== RGS1 – Regulator of G-protein signaling 1, Homo sapiens ==

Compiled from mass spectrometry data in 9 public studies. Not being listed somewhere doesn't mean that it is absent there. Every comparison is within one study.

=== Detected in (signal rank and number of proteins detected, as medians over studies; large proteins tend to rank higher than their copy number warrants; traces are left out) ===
- THP-1 macrophages — #1800 of 5900 (2 studies, 1100 to 2600)
- THP-1 macrophages (Homo sapiens with Vaccinia virus) — #3300 of 7200 (1 study)
- JJN-3 cells — #4300 of 8400 (1 study)
- LP-1 cells — #4300 of 8100 (1 study)
- lymphoma cell lines — #5800 of 9100 (1 study)

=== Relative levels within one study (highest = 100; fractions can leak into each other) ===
- COG-LL-356h cells 100, TANOUE cells 61, CCRF-SB cells 44, DND-41 cells 39, down to REH cells 2

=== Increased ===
- primary B cells isolated from human peripheral blood and cultured | EBV infection (28 days) vs uninfected | 4.4× (n=3)
- primary human CD4 T cells | 100 U interferon-beta vs vehicle at time point 6 | 6× (n=4)
- primary human CD4 T cells | 1000 U interferon-beta vs vehicle at time point 6 | 5.2× (n=4)
- primary human CD4 T cells | 100 U interferon-beta vs vehicle at time point 7 | 2.7× (n=4)
- primary human CD4 T cells | 1000 U interferon-beta vs vehicle at time point 7 | 2.7× (n=4)
- human MM1.S multiple myeloma cells | dexamethasone plus spironolactone 10 µM vs solvent control | 2.4× (n=4)
- human MM1.S multiple myeloma cells | dexamethasone plus spironolactone 10 µM vs dexamethasone alone | 2.7× (n=4)

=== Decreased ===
- primary B cells isolated from human peripheral blood and cultured | EBV infection (2 days) vs uninfected | 2.2× (n=3)
- primary B cells isolated from human peripheral blood and cultured | EBV infection (4 days) vs uninfected | 2× (n=3)
- PMA-differentiated human THP-1 macrophages | MVA infection (4 h) vs mock-infected (4 h) | 2.8× (n=2)
- PMA-differentiated human THP-1 macrophages | MVA infection (12 h) vs mock-infected (12 h) | 10× (n=2)
- PMA-differentiated human THP-1 macrophages | MVA infection with cytosine arabinoside (12 h) vs mock-infected (12 h) | 8.2× (n=2)
- PMA-differentiated human THP-1 macrophages | heat-inactivated MVA (12 h) vs mock-infected (12 h) | 1.6× (n=2)